PIP2-8 (Uncharacterized protein), Glycine max

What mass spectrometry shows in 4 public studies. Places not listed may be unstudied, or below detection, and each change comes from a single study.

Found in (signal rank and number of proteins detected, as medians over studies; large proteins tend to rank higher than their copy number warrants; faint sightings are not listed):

leaf [no. 590 of 4500 (2 studies, 300 to 880)]
alternative protein food [no. 1200 of 4300 (1 study)]

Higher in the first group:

roots including hypocotyl of 4-day-old soybean seedlings, cultivar Enrei | flooding (2 days) vs non-flooded, in wild type | 2x (n=3)